Title: ZRC1 Vacuolar zinc transporter ZRC1, Saccharomyces cerevisiae

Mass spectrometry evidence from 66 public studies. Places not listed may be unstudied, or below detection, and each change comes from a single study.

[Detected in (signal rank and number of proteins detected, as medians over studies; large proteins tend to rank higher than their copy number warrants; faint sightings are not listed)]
• cultured cells [rank 1100 of 3300 (49 studies, middle half 780 to 1400)]
• colonies [rank 1400 of 2500 (1 study)]
• meiotic cells [rank 1600 of 2600 (1 study)]

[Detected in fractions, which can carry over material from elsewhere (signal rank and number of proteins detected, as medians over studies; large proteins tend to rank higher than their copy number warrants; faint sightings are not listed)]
• cultured cells, vacuolar membrane [rank 15 of 2600 (1 study)]
• cultured cells, 6,000 g pellet [rank 210 of 4000 (1 study)]
• cultured cells, vacuoles [rank 250 of 1200 (3 studies, 190 to 450)]
• cultured cells, 3,000 g pellet [rank 470 of 3900 (1 study)]
• cultured cells, 12,000 g pellet [rank 460 of 3600 (1 study)]
• cultured cells, 1,000 g pellet [rank 550 of 3900 (1 study)]
• cultured cells, mitochondria [rank 510 of 2900 (4 studies, 240 to 640)]
• cultured cells, insoluble fraction [rank 590 of 3000 (2 studies, 340 to 830)]
• cultured cells, nucleus [rank 750 of 3400 (1 study)]
• cultured cells, 24,000 g pellet [rank 950 of 3400 (1 study)]

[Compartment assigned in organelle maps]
• vacuole [yeast cells]

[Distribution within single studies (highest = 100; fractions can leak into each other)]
• fractions of cultured cells: 6,000 g pellet 100, 3,000 g pellet 52, 1,000 g pellet 38, 12,000 g pellet 35, down to cytosol 1

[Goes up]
• Saccharomyces cerevisiae chemostat cultures at dilution rate 0.2 per hour; nitrogen limitation (C/N 30) vs carbon limitation: 1.9-fold (n=2)
• Saccharomyces cerevisiae chemostat cultures at dilution rate 0.2 per hour; nitrogen limitation (C/N 50) vs carbon limitation: 2.2-fold (n=2)

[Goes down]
• wild-type Saccharomyces cerevisiae cells grown in SCD medium; tunicamycin (4 h) vs untreated: 2.2-fold (n=4)
• wild-type Saccharomyces cerevisiae cells grown in SCD medium; tunicamycin (4 h) vs untreated, in rpn4 deletion cells: 1.6-fold (n=4)
• Saccharomyces cerevisiae cells; 37 °C for 60 min vs 25 °C, Hsf1-depleted Msn2/4-deleted cells: 1.8-fold (n=3)
• Saccharomyces cerevisiae cells; Hsf1 depletion with Msn2/Msn4 deletion vs wild type, at 37 °C for 60 min: 1.6-fold (n=3)
• clarified lysate of Saccharomyces cerevisiae BY4742 cells from log-phase culture; desiccated and rehydrated soluble fraction vs total lysate: 9.7-fold (n=3)
• haploid Saccharomyces cerevisiae cells grown in SCD medium; prior heat shock vs no heat shock, 20 h glucose starvation: 1.9-fold (n=4)

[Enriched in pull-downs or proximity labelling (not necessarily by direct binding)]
• anti-GFP pull-downs from rapamycin-treated Saccharomyces cerevisiae cells; eGFP-Atg8 pull-down (wild-type Ede1) vs untagged control: 3.6-fold (n=4)
• anti-GFP pull-downs from phosphate-starved (8 h) Saccharomyces cerevisiae cells; Atg11-3GFP pull-down vs GFP alone: 2.3-fold (n=4)
• anti-GFP pull-downs from Saccharomyces cerevisiae cells expressing GFP, induced with galactose for 5 h; GFP-Mrp17 pull-down vs GFP alone: quantified only in GFP-Mrp17 (n=4)

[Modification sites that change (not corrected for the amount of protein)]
• S207 phosphorylation (P20107): Saccharomyces cerevisiae cells grown in SD medium; 8 days of starvation vs exponential growth, both untreated: quantified only in day 8 untreated (n=3)
• S393 phosphorylation (P20107): Saccharomyces cerevisiae BY4741 cells; starvation vs exponential growth: 24-fold higher (n=2)
• S396 phosphorylation (P20107): Saccharomyces cerevisiae wild-type cells grown in synthetic dextrose complete medium; nitrogen starvation vs exponential growth, wild type: 2.7-fold higher (n=6)
• S397 phosphorylation (P20107): Saccharomyces cerevisiae wild-type cells grown in synthetic dextrose complete medium; nitrogen starvation vs exponential growth, wild type: 3.3-fold higher (n=6)
• S397 phosphorylation (P20107): Saccharomyces cerevisiae BY4741 cells; starvation vs exponential growth: 23-fold higher (n=2)
• S415 phosphorylation (P20107): Saccharomyces cerevisiae BY4741 cells; starvation vs exponential growth: 14-fold higher (n=2)